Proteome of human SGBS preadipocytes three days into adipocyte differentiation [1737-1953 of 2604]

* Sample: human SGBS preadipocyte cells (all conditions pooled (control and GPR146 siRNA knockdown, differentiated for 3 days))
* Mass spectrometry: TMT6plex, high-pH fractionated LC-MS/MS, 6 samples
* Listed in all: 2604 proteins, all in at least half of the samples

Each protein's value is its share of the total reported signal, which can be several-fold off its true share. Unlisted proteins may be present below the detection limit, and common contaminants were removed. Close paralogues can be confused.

KRAS (GTPase KRas) [P01116]: 88 ppm; VPS18 (Vacuolar protein sorting-associated protein 18 homolog) [Q9P253]: 88 ppm; RPS18 (Small ribosomal subunit protein uS13) [P62269]: 88 ppm; TIMM13 (Mitochondrial import inner membrane translocase subunit Tim13) [Q9Y5L4]: 88 ppm; GLS (Glutaminase kidney isoform, mitochondrial) [O94925]: 88 ppm; TMED1 (Transmembrane emp24 domain-containing protein 1) [Q13445]: 88 ppm; TOMM5 (Mitochondrial import receptor subunit TOM5 homolog) [Q8N4H5]: 87 ppm; GPX8 (Probable glutathione peroxidase 8) [Q8TED1]: 87 ppm; ERGIC1 (Endoplasmic reticulum-Golgi intermediate compartment protein 1) [Q969X5]: 87 ppm; SLC12A4 (Solute carrier family 12 member 4) [Q9UP95]: 87 ppm; ARF5 (ADP-ribosylation factor 5) [P84085]: 87 ppm; LSM8 (U6 snRNA-associated Sm-like protein LSm8) [O95777]: 87 ppm; RBBP4 (Histone-binding protein RBBP4) [Q09028]: 87 ppm; CAV2 (Caveolin-2) [P51636]: 86 ppm; H1-10 (Histone H1.10) [Q92522]: 86 ppm; GNAI3 (Guanine nucleotide-binding protein G(i) subunit alpha-3) [P08754]: 86 ppm; EIF4E (Eukaryotic translation initiation factor 4E) [P06730]: 86 ppm; NUP160 (Nuclear pore complex protein Nup160) [Q12769]: 86 ppm; RRP12 (RRP12-like protein) [Q5JTH9]: 86 ppm; RPL19 (Large ribosomal subunit protein eL19) [P84098]: 86 ppm.
NDUFB10 (NADH dehydrogenase [ubiquinone] 1 beta subcomplex subunit 10) [O96000]: 86 ppm; HSP90AA4P (Putative heat shock protein HSP 90-alpha A4) [Q58FG1]: 85 ppm; RAB32 (Ras-related protein Rab-32) [Q13637]: 85 ppm; SLC35F6 (Solute carrier family 35 member F6) [Q8N357]: 85 ppm; UBXN6 (UBX domain-containing protein 6) [Q9BZV1]: 85 ppm; TOMM40 (Mitochondrial import receptor subunit TOM40 homolog) [O96008]: 85 ppm; GFUS (GDP-L-fucose synthase) [Q13630]: 85 ppm; ASL (Argininosuccinate lyase) [P04424]: 85 ppm; PFDN4 (Prefoldin subunit 4) [Q9NQP4]: 85 ppm; GSTM1 (Glutathione S-transferase Mu 1) [P09488]: 85 ppm; LAMTOR1 (Ragulator complex protein LAMTOR1) [Q6IAA8]: 84 ppm; NDUFV1 (NADH dehydrogenase [ubiquinone] flavoprotein 1, mitochondrial) [P49821]: 84 ppm; PMPCB (Mitochondrial-processing peptidase subunit beta) [O75439]: 84 ppm; PRCP (Lysosomal Pro-X carboxypeptidase) [P42785]: 84 ppm; GPR108 (Protein GPR108) [Q9NPR9]: 84 ppm; MELTF (Melanotransferrin) [P08582]: 84 ppm; NCBP1 (Nuclear cap-binding protein subunit 1) [Q09161]: 84 ppm; CYP1B1 (Cytochrome P450 1B1) [Q16678]: 84 ppm; SNRPD1 (Small nuclear ribonucleoprotein Sm D1) [P62314]: 83 ppm; EIF4EBP1 (Eukaryotic translation initiation factor 4E-binding protein 1) [Q13541]: 83 ppm.
NCKAP1 (Nck-associated protein 1) [Q9Y2A7]: 83 ppm; GSPT2 (Eukaryotic peptide chain release factor GTP-binding subunit ERF3B) [Q8IYD1]: 83 ppm; LTBP1 (Latent-transforming growth factor beta-binding protein 1) [Q14766]: 83 ppm; CHMP5 (Charged multivesicular body protein 5) [Q9NZZ3]: 83 ppm; NBAS (NBAS subunit of NRZ tethering complex) [A2RRP1]: 83 ppm; HIBCH (3-hydroxyisobutyryl-CoA hydrolase, mitochondrial) [Q6NVY1]: 83 ppm; IFI30 (Gamma-interferon-inducible lysosomal thiol reductase) [P13284]: 83 ppm; ACSF2 (Medium-chain acyl-CoA ligase ACSF2, mitochondrial) [Q96CM8]: 83 ppm; MTX1 (Metaxin-1) [Q13505]: 83 ppm; NCEH1 (Neutral cholesterol ester hydrolase 1) [Q6PIU2]: 83 ppm; MAT2B (Methionine adenosyltransferase 2 subunit beta) [Q9NZL9]: 83 ppm; DEK (Protein DEK) [P35659]: 83 ppm; NUP62 (Nuclear pore glycoprotein p62) [P37198]: 82 ppm; DNAJC11 (DnaJ homolog subfamily C member 11) [Q9NVH1]: 82 ppm; MOB1B (MOB kinase activator 1B) [Q7L9L4]: 82 ppm; RAD23A (UV excision repair protein RAD23 homolog A) [P54725]: 82 ppm; NDUFA6 (NADH dehydrogenase [ubiquinone] 1 alpha subcomplex subunit 6) [P56556]: 82 ppm; STAU1 (Double-stranded RNA-binding protein Staufen homolog 1) [O95793]: 82 ppm; LNPK (Endoplasmic reticulum junction formation protein lunapark) [Q9C0E8]: 82 ppm; TBC1D5 (TBC1 domain family member 5) [Q92609]: 82 ppm.
GSTM2 (Glutathione S-transferase Mu 2) [P28161]: 81 ppm; HGS (Hepatocyte growth factor-regulated tyrosine kinase substrate) [O14964]: 81 ppm; MBOAT7 (Membrane-bound acylglycerophosphatidylinositol O-acyltransferase MBOAT7) [Q96N66]: 81 ppm; UAP1L1 (UDP-N-acetylhexosamine pyrophosphorylase-like protein 1) [Q3KQV9]: 81 ppm; RAB9A (Ras-related protein Rab-9A) [P51151]: 81 ppm; RETSAT (All-trans-retinol 13,14-reductase) [Q6NUM9]: 81 ppm; RAB6C (Ras-related protein Rab-6C) [Q9H0N0]: 81 ppm; TCEAL4 (Transcription elongation factor A protein-like 4) [Q96EI5]: 81 ppm; IRGQ (Immunity-related GTPase family Q protein) [Q8WZA9]: 81 ppm; SLC7A5 (Large neutral amino acids transporter small subunit 1) [Q01650]: 81 ppm; AKT1S1 (Proline-rich AKT1 substrate 1) [Q96B36]: 81 ppm; SMC3 (Structural maintenance of chromosomes protein 3) [Q9UQE7]: 81 ppm; PDCD10 (Programmed cell death protein 10) [Q9BUL8]: 81 ppm; MYO6 (Unconventional myosin-VI) [Q9UM54]: 81 ppm; FADS3 (Fatty acid desaturase 3) [Q9Y5Q0]: 81 ppm; LSM5 (U6 snRNA-associated Sm-like protein LSm5) [Q9Y4Y9]: 81 ppm; SRP19 (Signal recognition particle 19 kDa protein) [P09132]: 81 ppm; HSBP1 (Heat shock factor-binding protein 1) [O75506]: 81 ppm; TRIM22 (E3 ubiquitin-protein ligase TRIM22) [Q8IYM9]: 81 ppm; DDX23 (Probable ATP-dependent RNA helicase DDX23) [Q9BUQ8]: 81 ppm.
MGARP (Protein MGARP) [Q8TDB4]: 80 ppm; RAB4B (Ras-related protein Rab-4B) [P61018]: 80 ppm; RPS4Y1 (Small ribosomal subunit protein eS4, Y isoform 1) [P22090]: 80 ppm; COL4A1 (Collagen alpha-1(IV) chain) [P02462]: 80 ppm; PGM2 (Phosphopentomutase) [Q96G03]: 79 ppm; TOM1L2 (TOM1-like protein 2) [Q6ZVM7]: 79 ppm; PPFIBP1 (Liprin-beta-1) [Q86W92]: 79 ppm; EGFR (Epidermal growth factor receptor) [P00533]: 79 ppm; TIGAR (Fructose-2,6-bisphosphatase TIGAR) [Q9NQ88]: 79 ppm; COL4A2 (Collagen alpha-2(IV) chain) [P08572]: 79 ppm; PLXNB2 (Plexin-B2) [O15031]: 79 ppm; PNPT1 (Polyribonucleotide nucleotidyltransferase 1, mitochondrial) [Q8TCS8]: 79 ppm; CHCHD3 (MICOS complex subunit MIC19) [Q9NX63]: 79 ppm; BAG6 (Large proline-rich protein BAG6) [P46379]: 79 ppm; SLC25A1 (Tricarboxylate transport protein, mitochondrial) [P53007]: 79 ppm; NDUFB4 (NADH dehydrogenase [ubiquinone] 1 beta subcomplex subunit 4) [O95168]: 78 ppm; SRSF11 (Serine/arginine-rich splicing factor 11) [Q05519]: 78 ppm; SUGT1 (Protein SGT1 homolog) [Q9Y2Z0]: 78 ppm; GAR1 (H/ACA ribonucleoprotein complex subunit 1) [Q9NY12]: 78 ppm; ARSA (Arylsulfatase A) [P15289]: 78 ppm.
PPP1CA (Serine/threonine-protein phosphatase PP1-alpha catalytic subunit) [P62136]: 78 ppm; SNX5 (Sorting nexin-5) [Q9Y5X3]: 78 ppm; MPI (Mannose-6-phosphate isomerase) [P34949]: 78 ppm; ENSA (Alpha-endosulfine) [O43768]: 78 ppm; ETHE1 (Persulfide dioxygenase ETHE1, mitochondrial) [O95571]: 78 ppm; TRAPPC3 (Trafficking protein particle complex subunit 3) [O43617]: 78 ppm; PPP1R14B (Protein phosphatase 1 regulatory subunit 14B) [Q96C90]: 78 ppm; MRPL54 (Large ribosomal subunit protein mL54) [Q6P161]: 78 ppm; NUP98 (Nuclear pore complex protein Nup98-Nup96) [P52948]: 78 ppm; SEC16A (Protein transport protein Sec16A) [O15027]: 77 ppm; USP47 (Ubiquitin carboxyl-terminal hydrolase 47) [Q96K76]: 77 ppm; STUB1 (E3 ubiquitin-protein ligase CHIP) [Q9UNE7]: 77 ppm; SHMT1 (Serine hydroxymethyltransferase, cytosolic) [P34896]: 77 ppm; DOCK7 (Dedicator of cytokinesis protein 7) [Q96N67]: 77 ppm; FNDC3B (Fibronectin type III domain-containing protein 3B) [Q53EP0]: 77 ppm; PPIF (Peptidyl-prolyl cis-trans isomerase F, mitochondrial) [P30405]: 77 ppm; SERPINE2 (Glia-derived nexin) [P07093]: 77 ppm; EIF3E (Eukaryotic translation initiation factor 3 subunit E) [P60228]: 77 ppm; SNW1 (SNW domain-containing protein 1) [Q13573]: 77 ppm; NOP2 (28S rRNA (cytosine(4447)-C(5))-methyltransferase) [P46087]: 76 ppm.
VPS16 (Vacuolar protein sorting-associated protein 16 homolog) [Q9H269]: 76 ppm; RAB21 (Ras-related protein Rab-21) [Q9UL25]: 76 ppm; CAMK1 (Calcium/calmodulin-dependent protein kinase type 1) [Q14012]: 76 ppm; ENG (Endoglin) [P17813]: 76 ppm; USP10 (Ubiquitin carboxyl-terminal hydrolase 10) [Q14694]: 76 ppm; ACADS (Short-chain specific acyl-CoA dehydrogenase, mitochondrial) [P16219]: 76 ppm; ABCD3 (ATP-binding cassette sub-family D member 3) [P28288]: 76 ppm; MAN2B1 (Lysosomal alpha-mannosidase) [O00754]: 76 ppm; CLPX (ATP-dependent clpX-like chaperone, mitochondrial) [O76031]: 76 ppm; PALS2 (Protein PALS2) [Q9NZW5]: 76 ppm; LOXL2 (Lysyl oxidase homolog 2) [Q9Y4K0]: 76 ppm; PHPT1 (14 kDa phosphohistidine phosphatase) [Q9NRX4]: 75 ppm; COPS6 (COP9 signalosome complex subunit 6) [Q7L5N1]: 75 ppm; RETREG3 (Reticulophagy regulator 3) [Q86VR2]: 75 ppm; ACTBL2 (Beta-actin-like protein 2) [Q562R1]: 75 ppm; TRIM32 (E3 ubiquitin-protein ligase TRIM32) [Q13049]: 75 ppm; PPP1R18 (Phostensin) [Q6NYC8]: 75 ppm; KIF1B (Kinesin-like protein KIF1B) [O60333]: 75 ppm; CRKL (Crk-like protein) [P46109]: 75 ppm; RPLP1 (Large ribosomal subunit protein P1) [P05386]: 75 ppm.
BCAT2 (Branched-chain-amino-acid aminotransferase, mitochondrial) [O15382]: 75 ppm; EPN2 (Epsin-2) [O95208]: 74 ppm; PIGT (GPI-anchor transamidase component PIGT) [Q969N2]: 74 ppm; NDUFA4 (Cytochrome c oxidase subunit NDUFA4) [O00483]: 74 ppm; QPRT (Nicotinate-nucleotide pyrophosphorylase [carboxylating]) [Q15274]: 74 ppm; GPC6 (Glypican-6) [Q9Y625]: 74 ppm; PYM1 (Partner of Y14 and mago) [Q9BRP8]: 74 ppm; DNPH1 (5-hydroxymethyl-dUMP N-hydrolase) [O43598]: 74 ppm; TRIP11 (Thyroid receptor-interacting protein 11) [Q15643]: 73 ppm; UFSP2 (Ufm1-specific protease 2) [Q9NUQ7]: 73 ppm; XRN1 (5'-3' exoribonuclease 1) [Q8IZH2]: 73 ppm; NAXD (ATP-dependent (S)-NAD(P)H-hydrate dehydratase) [Q8IW45]: 73 ppm; TNPO3 (Transportin-3) [Q9Y5L0]: 73 ppm; MAP4K4 (Mitogen-activated protein kinase kinase kinase kinase 4) [O95819]: 73 ppm; SLC25A4 (ADP/ATP translocase 1) [P12235]: 73 ppm; LYPLA1 (Acyl-protein thioesterase 1) [O75608]: 72 ppm; AHCY (Adenosylhomocysteinase) [P23526]: 72 ppm; PPP1R12C (Protein phosphatase 1 regulatory subunit 12C) [Q9BZL4]: 72 ppm; PLXND1 (Plexin-D1) [Q9Y4D7]: 72 ppm; RBM17 (Splicing factor 45) [Q96I25]: 72 ppm.
PRPF40A (Pre-mRNA-processing factor 40 homolog A) [O75400]: 72 ppm; UBE4A (Ubiquitin conjugation factor E4 A) [Q14139]: 72 ppm; ASNS (Asparagine synthetase [glutamine-hydrolyzing]) [P08243]: 72 ppm; HDGFL3 (Hepatoma-derived growth factor-related protein 3) [Q9Y3E1]: 72 ppm; FAM91A1 (Protein FAM91A1) [Q658Y4]: 72 ppm; COMMD6 (COMM domain-containing protein 6) [Q7Z4G1]: 72 ppm; TUBB2B (Tubulin beta-2B chain) [Q9BVA1]: 72 ppm; COX7A2 (Cytochrome c oxidase subunit 7A2, mitochondrial) [P14406]: 72 ppm; TMEM14C (Transmembrane protein 14C) [Q9P0S9]: 71 ppm; BPNT2 (Golgi-resident adenosine 3',5'-bisphosphate 3'-phosphatase) [Q9NX62]: 71 ppm; GDF15 (Growth/differentiation factor 15) [Q99988]: 71 ppm; ITPRID2 (Protein ITPRID2) [P28290]: 71 ppm; BLOC1S2 (Biogenesis of lysosome-related organelles complex 1 subunit 2) [Q6QNY1]: 71 ppm; GON7 (EKC/KEOPS complex subunit GON7) [Q9BXV9]: 71 ppm; PTX3 (Pentraxin-related protein PTX3) [P26022]: 71 ppm; KDSR (3-ketodihydrosphingosine reductase) [Q06136]: 71 ppm; ZNRD2 (Protein ZNRD2) [O60232]: 71 ppm; AIDA (Axin interactor, dorsalization-associated protein) [Q96BJ3]: 71 ppm; SKIC8 (Superkiller complex protein 8) [Q9GZS3]: 71 ppm; FKBP15 (FK506-binding protein 15) [Q5T1M5]: 71 ppm.
PUDP (Pseudouridine-5'-phosphatase) [Q08623]: 71 ppm; NUDT16 (U8 snoRNA-decapping enzyme) [Q96DE0]: 71 ppm; TRAM2 (Translocating chain-associated membrane protein 2) [Q15035]: 70 ppm; RAB11FIP5 (Rab11 family-interacting protein 5) [Q9BXF6]: 70 ppm; U2AF1 (Splicing factor U2AF 35 kDa subunit) [Q01081]: 70 ppm; DDX42 (ATP-dependent RNA helicase DDX42) [Q86XP3]: 70 ppm; FKBP2 (Peptidyl-prolyl cis-trans isomerase FKBP2) [P26885]: 70 ppm; ATXN10 (Ataxin-10) [Q9UBB4]: 70 ppm; ACADSB (Short/branched chain specific acyl-CoA dehydrogenase, mitochondrial) [P45954]: 70 ppm; IAH1 (Isoamyl acetate-hydrolyzing esterase 1 homolog) [Q2TAA2]: 70 ppm; CCT6B (T-complex protein 1 subunit zeta-2) [Q92526]: 69 ppm; TGFB1I1 (Transforming growth factor beta-1-induced transcript 1 protein) [O43294]: 69 ppm; GLTP (Glycolipid transfer protein) [Q9NZD2]: 69 ppm; LSM1 (U6 snRNA-associated Sm-like protein LSm1) [O15116]: 69 ppm; ACTR10 (Actin-related protein 10) [Q9NZ32]: 69 ppm; DHCR7 (7-dehydrocholesterol reductase) [Q9UBM7]: 69 ppm; TIMM50 (Mitochondrial import inner membrane translocase subunit TIM50) [Q3ZCQ8]: 69 ppm; GOLM1 (Golgi membrane protein 1) [Q8NBJ4]: 69 ppm; LUZP1 (Leucine zipper protein 1) [Q86V48]: 69 ppm; TOP1 (DNA topoisomerase 1) [P11387]: 69 ppm.
MICU1 (Calcium uptake protein 1, mitochondrial) [Q9BPX6]: 69 ppm; AP2S1 (AP-2 complex subunit sigma) [P53680]: 69 ppm; WDR43 (WD repeat-containing protein 43) [Q15061]: 68 ppm; SF3B4 (Splicing factor 3B subunit 4) [Q15427]: 68 ppm; AARSD1 (Alanyl-tRNA editing protein Aarsd1) [Q9BTE6]: 68 ppm; SLC35A4 (SLC35A4 upstream open reading frame protein) [L0R6Q1]: 68 ppm; PDCD11 (Protein RRP5 homolog) [Q14690]: 68 ppm; SEL1L (Protein sel-1 homolog 1) [Q9UBV2]: 68 ppm; MTCH2 (Mitochondrial carrier homolog 2) [Q9Y6C9]: 68 ppm; NECAP2 (Adaptin ear-binding coat-associated protein 2) [Q9NVZ3]: 67 ppm; LAMB2 (Laminin subunit beta-2) [P55268]: 67 ppm; CSNK2B (Casein kinase II subunit beta) [P67870]: 67 ppm; DTD1 (D-aminoacyl-tRNA deacylase 1) [Q8TEA8]: 67 ppm; WDR77 (Methylosome protein WDR77) [Q9BQA1]: 67 ppm; RANGAP1 (Ran GTPase-activating protein 1) [P46060]: 67 ppm; RAB22A (Ras-related protein Rab-22A) [Q9UL26]: 67 ppm; AGO3 (Protein argonaute-3) [Q9H9G7]: 67 ppm.